# His repressor (SAUSA300_1888) in Staphylococcus aureus

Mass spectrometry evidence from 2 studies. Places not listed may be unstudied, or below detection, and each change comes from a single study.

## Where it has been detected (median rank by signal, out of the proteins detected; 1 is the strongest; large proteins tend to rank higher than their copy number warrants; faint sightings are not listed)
cultured cells [#860 of 1600 (2 studies, 790 to 930)]

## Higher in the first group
growth on bovine serum vs growth on BHI — Staphylococcus aureus JE2 (MRSA) cultures grown on agar — 2.1-fold (n=5)

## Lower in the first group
6 µM L15 (5 h) vs DMSO — Staphylococcus aureus USA300 Lac (JE2) cells — 1.7-fold (n=4)
growth in milk vs growth on BHI — Staphylococcus aureus JE2 (MRSA) cultures grown on agar — 1.9-fold (n=5)
growth in milk vs growth on bovine serum — Staphylococcus aureus JE2 (MRSA) cultures grown on agar — 4-fold (n=5)